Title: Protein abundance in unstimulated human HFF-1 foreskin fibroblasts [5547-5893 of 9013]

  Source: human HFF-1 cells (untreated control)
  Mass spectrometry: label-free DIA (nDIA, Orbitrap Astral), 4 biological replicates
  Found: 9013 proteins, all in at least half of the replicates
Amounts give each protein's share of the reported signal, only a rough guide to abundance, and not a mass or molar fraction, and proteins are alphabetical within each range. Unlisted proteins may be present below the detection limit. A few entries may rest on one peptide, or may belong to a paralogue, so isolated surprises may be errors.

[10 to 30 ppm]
{"gene name": "ABCB6", "protein name": "ATP-binding cassette sub-family B member 6"}
{"gene name": "ABL2", "protein name": "Tyrosine-protein kinase ABL2"}
{"gene name": "ACTR8", "protein name": "Actin-related protein 8"}
{"gene name": "ADAT3", "protein name": "Probable inactive tRNA-specific adenosine deaminase-like protein 3"}
{"gene name": "ADGRD1", "protein name": "Adhesion G-protein coupled receptor D1"}
{"gene name": "ADGRG6", "protein name": "Adhesion G-protein coupled receptor G6"}
{"gene name": "AHR", "protein name": "Aryl hydrocarbon receptor"}
{"gene name": "AKT3", "protein name": "RAC-gamma serine/threonine-protein kinase"}
{"gene name": "ANLN", "protein name": "Anillin"}
{"gene name": "AP4M1", "protein name": "AP-4 complex subunit mu-1"}
{"gene name": "ARHGAP22", "protein name": "Rho GTPase-activating protein 22"}
{"gene name": "ARHGAP32", "protein name": "Rho GTPase-activating protein 32"}
{"gene name": "ARID5B", "protein name": "AT-rich interactive domain-containing protein 5B"}
{"gene name": "ASAP3", "protein name": "Arf-GAP with SH3 domain, ANK repeat and PH domain-containing protein 3"}
{"gene name": "ASB6", "protein name": "Ankyrin repeat and SOCS box protein 6"}
{"gene name": "ASDURF", "protein name": "ASNSD1 upstream open reading frame protein"}
{"gene name": "ASH2L", "protein name": "Set1/Ash2 histone methyltransferase complex subunit ASH2"}
{"gene name": "ATRN", "protein name": "Attractin"}
{"gene name": "B4GAT1", "protein name": "Beta-1,4-glucuronyltransferase 1"}
{"gene name": "BBS5", "protein name": "BBSome complex member BBS5"}
{"gene name": "BLTP3A", "protein name": "Bridge-like lipid transfer protein family member 3A"}
{"gene name": "BLTP3B", "protein name": "Bridge-like lipid transfer protein family member 3B"}
{"gene name": "BMP2K", "protein name": "BMP-2-inducible protein kinase"}
{"gene name": "BRD3", "protein name": "Bromodomain-containing protein 3"}
{"gene name": "BRWD1", "protein name": "Bromodomain and WD repeat-containing protein 1"}
{"gene name": "BTN2A1", "protein name": "Butyrophilin subfamily 2 member A1"}
{"gene name": "CA5B", "protein name": "Carbonic anhydrase 5B, mitochondrial"}
{"gene name": "CAMSAP1", "protein name": "Calmodulin-regulated spectrin-associated protein 1"}
{"gene name": "CASKIN2", "protein name": "Caskin-2"}
{"gene name": "CCDC102A", "protein name": "Coiled-coil domain-containing protein 102A"}
{"gene name": "CCDC127", "protein name": "Coiled-coil domain-containing protein 127"}
{"gene name": "CCDC90B", "protein name": "Coiled-coil domain-containing protein 90B, mitochondrial"}
{"gene name": "CD320", "protein name": "CD320 antigen"}
{"gene name": "CD55", "protein name": "Complement decay-accelerating factor"}
{"gene name": "CDIN1", "protein name": "CDAN1-interacting nuclease 1"}
{"gene name": "CEBPZOS", "protein name": "Protein CEBPZOS"}
{"gene name": "CEP97", "protein name": "Centrosomal protein of 97 kDa"}
{"gene name": "CFAP410", "protein name": "Cilia- and flagella-associated protein 410"}
{"gene name": "CHD2", "protein name": "Chromodomain-helicase-DNA-binding protein 2"}
{"gene name": "CHKB", "protein name": "Choline/ethanolamine kinase"}
{"gene name": "CIC", "protein name": "Protein capicua homolog"}
{"gene name": "CLCN6", "protein name": "H(+)/Cl(-) exchange transporter 6"}
{"gene name": "CNBP", "protein name": "CCHC-type zinc finger nucleic acid binding protein"}
{"gene name": "CNOT4", "protein name": "CCR4-NOT transcription complex subunit 4"}
{"gene name": "COL16A1", "protein name": "Collagen alpha-1(XVI) chain"}
{"gene name": "COL4A2", "protein name": "Collagen alpha-2(IV) chain"}
{"gene name": "COLEC12", "protein name": "Collectin-12"}
{"gene name": "COQ8A", "protein name": "Atypical kinase COQ8A, mitochondrial"}
{"gene name": "COX16", "protein name": "Cytochrome c oxidase assembly protein COX16 homolog, mitochondrial"}
{"gene name": "CRADD", "protein name": "Death domain-containing protein CRADD"}
{"gene name": "CSNK1G3", "protein name": "Casein kinase I isoform gamma-3"}
{"gene name": "CTCF", "protein name": "Transcriptional repressor CTCF"}
{"gene name": "CTDSPL2", "protein name": "CTD small phosphatase-like protein 2"}
{"gene name": "CTU1", "protein name": "Cytoplasmic tRNA 2-thiolation protein 1"}
{"gene name": "CUTC", "protein name": "Copper homeostasis protein cutC homolog"}
{"gene name": "CXXC1", "protein name": "CXXC-type zinc finger protein 1"}
{"gene name": "CYB561D2", "protein name": "Transmembrane reductase CYB561D2"}
{"gene name": "CYTH3", "protein name": "Cytohesin-3"}
{"gene name": "D2HGDH", "protein name": "D-2-hydroxyglutarate dehydrogenase, mitochondrial"}
{"gene name": "DCLK3", "protein name": "Serine/threonine-protein kinase DCLK3"}
{"gene name": "DDHD1", "protein name": "Phospholipase DDHD1"}
{"gene name": "DEDD", "protein name": "Death effector domain-containing protein"}
{"gene name": "DHDDS", "protein name": "Dehydrodolichyl diphosphate synthase complex subunit DHDDS"}
{"gene name": "DMAC2L", "protein name": "ATP synthase subunit s, mitochondrial"}
{"gene name": "DMXL1", "protein name": "DmX-like protein 1"}
{"gene name": "DOK1", "protein name": "Docking protein 1"}
{"gene name": "EEF1AKMT2", "protein name": "EEF1A lysine methyltransferase 2"}
{"gene name": "EMC6", "protein name": "ER membrane protein complex subunit 6"}
{"gene name": "EPHB2", "protein name": "Ephrin type-B receptor 2"}
{"gene name": "ERCC6L", "protein name": "DNA excision repair protein ERCC-6-like"}
{"gene name": "ESS2", "protein name": "Splicing factor ESS-2 homolog"}
{"gene name": "FARP2", "protein name": "FERM, ARHGEF and pleckstrin domain-containing protein 2"}
{"gene name": "FASTKD2", "protein name": "FAST kinase domain-containing protein 2, mitochondrial"}
{"gene name": "FBXW9", "protein name": "F-box/WD repeat-containing protein 9"}
{"gene name": "FCSK", "protein name": "L-fucose kinase"}
{"gene name": "FERMT3", "protein name": "Fermitin family homolog 3"}
{"gene name": "FHIP2B", "protein name": "FHF complex subunit HOOK-interacting protein 2B"}
{"gene name": "FNBP4", "protein name": "Formin-binding protein 4"}
{"gene name": "FRMD8", "protein name": "FERM domain-containing protein 8"}
{"gene name": "FZD1", "protein name": "Frizzled-1"}
{"gene name": "GEMIN6", "protein name": "Gem-associated protein 6"}
{"gene name": "GIGYF1", "protein name": "GRB10-interacting GYF protein 1"}
{"gene name": "GLCCI1", "protein name": "Glucocorticoid-induced transcript 1 protein"}
{"gene name": "GNA12", "protein name": "Guanine nucleotide-binding protein subunit alpha-12"}
{"gene name": "GNG2", "protein name": "Guanine nucleotide-binding protein G(I)/G(S)/G(O) subunit gamma-2"}
{"gene name": "GTPBP6", "protein name": "Putative GTP-binding protein 6"}
{"gene name": "HAUS4", "protein name": "HAUS augmin-like complex subunit 4"}
{"gene name": "HDDC3", "protein name": "Guanosine-3',5'-bis(diphosphate) 3'-pyrophosphohydrolase MESH1"}
{"gene name": "HDHD3", "protein name": "Haloacid dehalogenase-like hydrolase domain-containing protein 3"}
{"gene name": "HEATR5B", "protein name": "HEAT repeat-containing protein 5B"}
{"gene name": "HEATR6", "protein name": "HEAT repeat-containing protein 6"}
{"gene name": "HELZ2", "protein name": "3'-5' exoribonuclease HELZ2"}
{"gene name": "HERPUD1", "protein name": "Homocysteine-responsive endoplasmic reticulum-resident ubiquitin-like domain member 1 protein"}
{"gene name": "HLTF", "protein name": "Helicase-like transcription factor"}
{"gene name": "HNMT", "protein name": "Histamine N-methyltransferase"}
{"gene name": "INTS4", "protein name": "Integrator complex subunit 4"}
{"gene name": "IPO13", "protein name": "Importin-13"}
{"gene name": "IRAK1", "protein name": "Interleukin-1 receptor-associated kinase 1"}
{"gene name": "ITFG1", "protein name": "T-cell immunomodulatory protein"}
{"gene name": "JAK2", "protein name": "Tyrosine-protein kinase JAK2"}
{"gene name": "KALRN", "protein name": "Kalirin"}
{"gene name": "KCNMA1", "protein name": "Calcium-activated potassium channel subunit alpha-1"}
{"gene name": "KDM1B", "protein name": "Lysine-specific histone demethylase 2"}
{"gene name": "KIF16B", "protein name": "Kinesin-like protein KIF16B"}
{"gene name": "KIF18A", "protein name": "Kinesin-like protein KIF18A"}
{"gene name": "KIF1A", "protein name": "Kinesin-like protein KIF1A"}
{"gene name": "KIF3B", "protein name": "Kinesin-like protein KIF3B"}
{"gene name": "KIFAP3", "protein name": "Kinesin-associated protein 3"}
{"gene name": "KNOP1", "protein name": "Lysine-rich nucleolar protein 1"}
{"gene name": "LAGE3", "protein name": "EKC/KEOPS complex subunit LAGE3"}
{"gene name": "LHPP", "protein name": "Phospholysine phosphohistidine inorganic pyrophosphate phosphatase"}
{"gene name": "LRCH2", "protein name": "Leucine-rich repeat and calponin homology domain-containing protein 2"}
{"gene name": "LRRC41", "protein name": "Leucine-rich repeat-containing protein 41"}
{"gene name": "MACO1", "protein name": "Macoilin"}
{"gene name": "MAFF", "protein name": "Transcription factor MafF"}
{"gene name": "MAN2A2", "protein name": "Alpha-mannosidase 2x"}
{"gene name": "MAP4K2", "protein name": "Mitogen-activated protein kinase kinase kinase kinase 2"}
{"gene name": "MAP4K3", "protein name": "Mitogen-activated protein kinase kinase kinase kinase 3"}
{"gene name": "MAPK13", "protein name": "Mitogen-activated protein kinase 13"}
{"gene name": "MAPKBP1", "protein name": "Mitogen-activated protein kinase-binding protein 1"}
{"gene name": "MAZ", "protein name": "Myc-associated zinc finger protein"}
{"gene name": "MCTP2", "protein name": "Multiple C2 and transmembrane domain-containing protein 2"}
{"gene name": "MCUR1", "protein name": "Mitochondrial calcium uniporter regulator 1"}
{"gene name": "MED9", "protein name": "Mediator of RNA polymerase II transcription subunit 9"}
{"gene name": "METTL1", "protein name": "tRNA (guanine-N(7)-)-methyltransferase"}
{"gene name": "MEX3B", "protein name": "RNA-binding protein MEX3B"}
{"gene name": "MGAT5", "protein name": "Alpha-1,6-mannosylglycoprotein 6-beta-N-acetylglucosaminyltransferase A"}
{"gene name": "MIS18A", "protein name": "Protein Mis18-alpha"}
{"gene name": "MLLT1", "protein name": "Protein ENL"}
{"gene name": "MOB3A", "protein name": "MOB kinase activator 3A"}
{"gene name": "MPP1", "protein name": "55 kDa erythrocyte membrane protein"}
{"gene name": "MRGPRF", "protein name": "Mas-related G-protein coupled receptor member F"}
{"gene name": "MTHFSD", "protein name": "Methenyltetrahydrofolate synthase domain-containing protein"}
{"gene name": "MTIF2", "protein name": "Translation initiation factor IF-2, mitochondrial"}
{"gene name": "MTRES1", "protein name": "Mitochondrial transcription rescue factor 1"}
{"gene name": "MVB12A", "protein name": "Multivesicular body subunit 12A"}
{"gene name": "MYH11", "protein name": "Myosin-11"}
{"gene name": "NACAD", "protein name": "NAC-alpha domain-containing protein 1"}
{"gene name": "NANP", "protein name": "N-acylneuraminate-9-phosphatase"}
{"gene name": "NARF", "protein name": "Nuclear prelamin A recognition factor"}
{"gene name": "NDC80", "protein name": "Kinetochore protein NDC80 homolog"}
{"gene name": "NECTIN3", "protein name": "Nectin-3"}
{"gene name": "NFKBIB", "protein name": "NF-kappa-B inhibitor beta"}
{"gene name": "NFX1", "protein name": "Transcriptional repressor NF-X1"}
{"gene name": "NKTR", "protein name": "NK-tumor recognition protein"}
{"gene name": "NOTCH3", "protein name": "Neurogenic locus notch homolog protein 3"}
{"gene name": "NSMAF", "protein name": "Protein FAN"}
{"gene name": "NSMCE1", "protein name": "Non-structural maintenance of chromosomes element 1 homolog"}
{"gene name": "ORC3", "protein name": "Origin recognition complex subunit 3"}
{"gene name": "OSGEPL1", "protein name": "tRNA N6-adenosine threonylcarbamoyltransferase, mitochondrial"}
{"gene name": "OSR1", "protein name": "Protein odd-skipped-related 1"}
{"gene name": "P2RX4", "protein name": "P2X purinoceptor 4"}
{"gene name": "PARS2", "protein name": "Probable proline--tRNA ligase, mitochondrial"}
{"gene name": "PBLD", "protein name": "Phenazine biosynthesis-like domain-containing protein"}
{"gene name": "PCF11", "protein name": "Pre-mRNA cleavage complex 2 protein Pcf11"}
{"gene name": "PDGFRA", "protein name": "Platelet-derived growth factor receptor alpha"}
{"gene name": "PDK1", "protein name": "[Pyruvate dehydrogenase (acetyl-transferring)] kinase isozyme 1, mitochondrial"}
{"gene name": "PDZRN3", "protein name": "E3 ubiquitin-protein ligase PDZRN3"}
{"gene name": "PEDS1", "protein name": "Plasmanylethanolamine desaturase 1"}
{"gene name": "PEX3", "protein name": "Peroxisomal biogenesis factor 3"}
{"gene name": "PGAP4", "protein name": "GPI-N-acetylgalactosamine transferase PGAP4"}
{"gene name": "PHF8", "protein name": "Histone lysine demethylase PHF8"}
{"gene name": "PHLDA2", "protein name": "Pleckstrin homology-like domain family A member 2"}
{"gene name": "PI4K2B", "protein name": "Phosphatidylinositol 4-kinase type 2-beta"}
{"gene name": "PIGG", "protein name": "GPI ethanolamine phosphate transferase 2, catalytic subunit"}
{"gene name": "PIGU", "protein name": "GPI-anchor transamidase component PIGU"}
{"gene name": "PLD1", "protein name": "Phospholipase D1"}
{"gene name": "PLD2", "protein name": "Phospholipase D2"}
{"gene name": "PLK1", "protein name": "Serine/threonine-protein kinase PLK1"}
{"gene name": "PNKD", "protein name": "Probable thioesterase PNKD"}
{"gene name": "POLR1B", "protein name": "DNA-directed RNA polymerase I subunit RPA2"}
{"gene name": "POLR2D", "protein name": "DNA-directed RNA polymerase II subunit RPB4"}
{"gene name": "POLR3B", "protein name": "DNA-directed RNA polymerase III subunit RPC2"}
{"gene name": "PPCDC", "protein name": "Phosphopantothenoylcysteine decarboxylase"}
{"gene name": "PPP3CC", "protein name": "Serine/threonine-protein phosphatase 2B catalytic subunit gamma isoform"}
{"gene name": "PRIM1", "protein name": "DNA primase small subunit"}
{"gene name": "PRPF39", "protein name": "Pre-mRNA-processing factor 39"}
{"gene name": "PTDSS2", "protein name": "Phosphatidylserine synthase 2"}
{"gene name": "QTRT2", "protein name": "Queuine tRNA-ribosyltransferase accessory subunit 2"}
{"gene name": "RAB38", "protein name": "Ras-related protein Rab-38"}
{"gene name": "RAMAC", "protein name": "RNA guanine-N7 methyltransferase activating subunit"}
{"gene name": "RASAL2", "protein name": "Ras GTPase-activating protein nGAP"}
{"gene name": "RBMXL1", "protein name": "RNA binding motif protein, X-linked-like-1"}
{"gene name": "RCC1L", "protein name": "RCC1-like G exchanging factor-like protein"}
{"gene name": "RERE", "protein name": "Arginine-glutamic acid dipeptide repeats protein"}
{"gene name": "RNF126", "protein name": "E3 ubiquitin-protein ligase RNF126"}
{"gene name": "RNF167", "protein name": "E3 ubiquitin-protein ligase RNF167"}
{"gene name": "RRP7A", "protein name": "Ribosomal RNA-processing protein 7 homolog A"}
{"gene name": "RUNX1", "protein name": "Runt-related transcription factor 1"}
{"gene name": "S100A2", "protein name": "Protein S100-A2"}
{"gene name": "SAMD4A", "protein name": "Protein Smaug homolog 1"}
{"gene name": "SAMD4B", "protein name": "Protein Smaug homolog 2"}
{"gene name": "SCYL3", "protein name": "Protein-associating with the carboxyl-terminal domain of ezrin"}
{"gene name": "SELENOH", "protein name": "Selenoprotein H"}
{"gene name": "SEPTIN5", "protein name": "Septin-5"}
{"gene name": "SFXN4", "protein name": "Sideroflexin-4"}
{"gene name": "SGMS1", "protein name": "Phosphatidylcholine:ceramide cholinephosphotransferase 1"}
{"gene name": "SIPA1", "protein name": "Signal-induced proliferation-associated protein 1"}
{"gene name": "SLC1A3", "protein name": "Excitatory amino acid transporter 1"}
{"gene name": "SLC38A7", "protein name": "Sodium-coupled neutral amino acid transporter 7"}
{"gene name": "SLC6A6", "protein name": "Sodium- and chloride-dependent taurine transporter"}
{"gene name": "SMG6", "protein name": "Telomerase-binding protein EST1A"}
{"gene name": "SP1", "protein name": "Transcription factor Sp1"}
{"gene name": "SREK1", "protein name": "Splicing regulatory glutamine/lysine-rich protein 1"}
{"gene name": "STK11IP", "protein name": "Serine/threonine-protein kinase 11-interacting protein"}
{"gene name": "STX10", "protein name": "Syntaxin-10"}
{"gene name": "STX17", "protein name": "Syntaxin-17"}
{"gene name": "STX2", "protein name": "Syntaxin-2"}
{"gene name": "TAF9", "protein name": "Transcription initiation factor TFIID subunit 9"}
{"gene name": "TANC2", "protein name": "Protein TANC2"}
{"gene name": "TCF20", "protein name": "Transcription factor 20"}
{"gene name": "TEFM", "protein name": "Transcription elongation factor, mitochondrial"}
{"gene name": "TENM2", "protein name": "Teneurin-2"}
{"gene name": "TEX261", "protein name": "Protein TEX261"}
{"gene name": "TEX44", "protein name": "Testis-expressed protein 44"}
{"gene name": "TIMM8B", "protein name": "Mitochondrial import inner membrane translocase subunit Tim8 B"}
{"gene name": "TMEM120A", "protein name": "Transmembrane protein 120A"}
{"gene name": "TMEM135", "protein name": "Transmembrane protein 135"}
{"gene name": "TMEM256", "protein name": "Transmembrane protein 256"}
{"gene name": "TMEM63B", "protein name": "Mechanosensitive cation channel TMEM63B"}
{"gene name": "TNIP1", "protein name": "TNFAIP3-interacting protein 1"}
{"gene name": "TNRC18", "protein name": "Trinucleotide repeat-containing gene 18 protein"}
{"gene name": "TP53", "protein name": "Cellular tumor antigen p53"}
{"gene name": "TRAPPC2/TRAPPC2B", "protein name": "Trafficking protein particle complex subunit 2"}
{"gene name": "TRMT61A", "protein name": "tRNA (adenine(58)-N(1))-methyltransferase catalytic subunit TRMT61A"}
{"gene name": "TRPC4", "protein name": "Short transient receptor potential channel 4"}
{"gene name": "TSC22D2", "protein name": "TSC22 domain family protein 2"}
{"gene name": "TSEN54", "protein name": "tRNA-splicing endonuclease subunit Sen54"}
{"gene name": "TSPAN14", "protein name": "Tetraspanin-14"}
{"gene name": "TTC7A", "protein name": "Tetratricopeptide repeat protein 7A"}
{"gene name": "TUBA8", "protein name": "Tubulin alpha-8 chain"}
{"gene name": "TUBAL3", "protein name": "Tubulin alpha chain-like 3"}
{"gene name": "TUBGCP4", "protein name": "Gamma-tubulin complex component 4"}
{"gene name": "TXNL4A", "protein name": "Thioredoxin-like protein 4A"}
{"gene name": "TYW5", "protein name": "tRNA wybutosine-synthesizing protein 5"}
{"gene name": "UBE2S", "protein name": "Ubiquitin-conjugating enzyme E2 S"}
{"gene name": "UBE2T", "protein name": "Ubiquitin-conjugating enzyme E2 T"}
{"gene name": "UBP1", "protein name": "Upstream-binding protein 1"}
{"gene name": "UNG", "protein name": "Uracil-DNA glycosylase"}
{"gene name": "URGCP", "protein name": "Up-regulator of cell proliferation"}
{"gene name": "URM1", "protein name": "Ubiquitin-related modifier 1"}
{"gene name": "USP20", "protein name": "Ubiquitin carboxyl-terminal hydrolase 20"}
{"gene name": "USP40", "protein name": "Ubiquitin carboxyl-terminal hydrolase 40"}
{"gene name": "VPS37C", "protein name": "Vacuolar protein sorting-associated protein 37C"}
{"gene name": "VSIR", "protein name": "V-type immunoglobulin domain-containing suppressor of T-cell activation"}
{"gene name": "WDR35", "protein name": "WD repeat-containing protein 35"}
{"gene name": "WDR7", "protein name": "WD repeat-containing protein 7"}
{"gene name": "WNT5A", "protein name": "Protein Wnt-5a"}
{"gene name": "WWTR1", "protein name": "WW domain-containing transcription regulator protein 1"}
{"gene name": "YBEY", "protein name": "Endoribonuclease YbeY"}
{"gene name": "YTHDF1", "protein name": "YTH domain-containing family protein 1"}
{"gene name": "ZCCHC4", "protein name": "rRNA N(6)-adenosine-methyltransferase ZCCHC4"}
{"gene name": "ZEB1", "protein name": "Zinc finger E-box-binding homeobox 1"}
{"gene name": "ZNF217", "protein name": "Zinc finger protein 217"}
{"gene name": "ZNF579", "protein name": "Zinc finger protein 579"}
{"gene name": "ZNF593", "protein name": "Zinc finger protein 593"}
{"gene name": "ZNF687", "protein name": "Zinc finger protein 687"}
{"gene name": "ZSWIM8", "protein name": "Zinc finger SWIM domain-containing protein 8"}

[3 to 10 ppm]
{"gene": "ABT1", "name": "Activator of basal transcription 1"}
{"gene": "ANAPC10", "name": "Anaphase-promoting complex subunit 10"}
{"gene": "ANKRD27", "name": "Ankyrin repeat domain-containing protein 27"}
{"gene": "ANKRD52", "name": "Serine/threonine-protein phosphatase 6 regulatory ankyrin repeat subunit C"}
{"gene": "ARID2", "name": "AT-rich interactive domain-containing protein 2"}
{"gene": "ATP11B", "name": "Phospholipid-transporting ATPase IF"}
{"gene": "BOD1", "name": "Biorientation of chromosomes in cell division protein 1"}
{"gene": "BRAT1", "name": "Integrator complex assembly factor BRAT1"}
{"gene": "C7orf25", "name": "UPF0415 protein C7orf25"}
{"gene": "CARNMT1", "name": "Carnosine N-methyltransferase"}
{"gene": "CDK17", "name": "Cyclin-dependent kinase 17"}
{"gene": "CHML", "name": "Rab proteins geranylgeranyltransferase component A 2"}
{"gene": "CHN1", "name": "N-chimaerin"}
{"gene": "CIAO3", "name": "Cytosolic iron-sulfur assembly component 3"}
{"gene": "CNNM4", "name": "Metal transporter CNNM4"}
{"gene": "CRTC3", "name": "CREB-regulated transcription coactivator 3"}
{"gene": "CYP2U1", "name": "Cytochrome P450 2U1"}
{"gene": "DFFB", "name": "DNA fragmentation factor subunit beta"}
{"gene": "DPY19L4", "name": "Probable C-mannosyltransferase DPY19L4"}
{"gene": "DTX3", "name": "Probable E3 ubiquitin-protein ligase DTX3"}
{"gene": "EHMT1", "name": "Histone-lysine N-methyltransferase EHMT1"}
{"gene": "EPB41L5", "name": "Band 4.1-like protein 5"}
{"gene": "ERCC5", "name": "DNA excision repair protein ERCC-5"}
{"gene": "EXT1", "name": "Exostosin-1"}
{"gene": "FAM151B", "name": "Protein FAM151B"}
{"gene": "FMC1", "name": "Protein FMC1 homolog"}
{"gene": "FMNL3", "name": "Formin-like protein 3"}
{"gene": "GGA3", "name": "ADP-ribosylation factor-binding protein GGA3"}
{"gene": "GNG11", "name": "Guanine nucleotide-binding protein G(I)/G(S)/G(O) subunit gamma-11"}
{"gene": "GPR108", "name": "Protein GPR108"}
{"gene": "HAT1", "name": "Histone acetyltransferase type B catalytic subunit"}
{"gene": "HCLS1", "name": "Hematopoietic lineage cell-specific protein"}
{"gene": "HDAC3", "name": "Histone deacetylase 3"}
{"gene": "INTS14", "name": "Integrator complex subunit 14"}
{"gene": "INTS8", "name": "Integrator complex subunit 8"}
{"gene": "IRS2", "name": "Insulin receptor substrate 2"}
{"gene": "JPH2", "name": "Junctophilin-2"}
{"gene": "KANK1", "name": "KN motif and ankyrin repeat domain-containing protein 1"}
{"gene": "KDM2B", "name": "Lysine-specific demethylase 2B"}
{"gene": "KTI12", "name": "Protein KTI12 homolog"}
{"gene": "LAMC3", "name": "Laminin subunit gamma-3"}
{"gene": "MAX", "name": "Protein max"}
{"gene": "MED14", "name": "Mediator of RNA polymerase II transcription subunit 14"}
{"gene": "MIEF1", "name": "Mitochondrial dynamics protein MIEF1"}
{"gene": "NAA30", "name": "N-alpha-acetyltransferase 30"}
{"gene": "NCOA7", "name": "Nuclear receptor coactivator 7"}
{"gene": "NOL10", "name": "Nucleolar protein 10"}
{"gene": "NR4A3", "name": "Nuclear receptor subfamily 4 group A member 3"}
{"gene": "NRDE2", "name": "Nuclear exosome regulator NRDE2"}
{"gene": "NSD3", "name": "Histone-lysine N-methyltransferase NSD3"}
{"gene": "NSRP1", "name": "Nuclear speckle splicing regulatory protein 1"}
{"gene": "PCDHGC3", "name": "Protocadherin gamma-C3"}
{"gene": "PHACTR2", "name": "Phosphatase and actin regulator 2"}
{"gene": "PIGO", "name": "GPI ethanolamine phosphate transferase 3, catalytic subunit"}
{"gene": "PLAU", "name": "Urokinase-type plasminogen activator"}
{"gene": "PLIN2", "name": "Perilipin-2"}
{"gene": "PLSCR1", "name": "Phospholipid scramblase 1"}
{"gene": "PLXNA3", "name": "Plexin-A3"}
{"gene": "POLR3A", "name": "DNA-directed RNA polymerase III subunit RPC1"}
{"gene": "PPFIA4", "name": "Liprin-alpha-4"}
{"gene": "PWWP2A", "name": "PWWP domain-containing protein 2A"}
{"gene": "RAB29", "name": "Ras-related protein Rab-7L1"}
{"gene": "REXO4", "name": "RNA exonuclease 4"}
{"gene": "RFLNB", "name": "Refilin-B"}
{"gene": "RGS20", "name": "Regulator of G-protein signaling 20"}
{"gene": "RPIA", "name": "Ribose-5-phosphate isomerase"}
{"gene": "RTP4", "name": "Receptor-transporting protein 4"}
{"gene": "SELENOT", "name": "Thioredoxin reductase-like selenoprotein T"}
{"gene": "SLC4A2", "name": "Anion exchange protein 2"}
{"gene": "SLC9A6", "name": "Sodium/hydrogen exchanger 6"}
{"gene": "SNX30", "name": "Sorting nexin-30"}
{"gene": "SOD3", "name": "Extracellular superoxide dismutase [Cu-Zn]"}
{"gene": "SPEN", "name": "Msx2-interacting protein"}
{"gene": "SPG7", "name": "Mitochondrial inner membrane m-AAA protease component paraplegin"}
{"gene": "SPOUT1", "name": "28S rRNA (uridine-N(3))-methyltransferase"}
{"gene": "TMEM243", "name": "Transmembrane protein 243"}
{"gene": "TPRG1L", "name": "Tumor protein p63-regulated gene 1-like protein"}
{"gene": "TPRKB", "name": "EKC/KEOPS complex subunit TPRKB"}
{"gene": "TRIM46", "name": "Tripartite motif-containing protein 46"}
{"gene": "TRPV2", "name": "Transient receptor potential cation channel subfamily V member 2"}
{"gene": "TSPYL5", "name": "Testis-specific Y-encoded-like protein 5"}
{"gene": "TTC5", "name": "Tetratricopeptide repeat protein 5"}
{"gene": "VPS13A", "name": "Intermembrane lipid transfer protein VPS13A"}
{"gene": "VPS37B", "name": "Vacuolar protein sorting-associated protein 37B"}
{"gene": "WAPL", "name": "Wings apart-like protein homolog"}
{"gene": "ZCCHC24", "name": "Zinc finger CCHC domain-containing protein 24"}
{"gene": "ZNF592", "name": "Zinc finger protein 592"}
{"gene": "ZNF706", "name": "Zinc finger protein 706"}
{"gene": "ZNHIT2", "name": "Zinc finger HIT domain-containing protein 2"}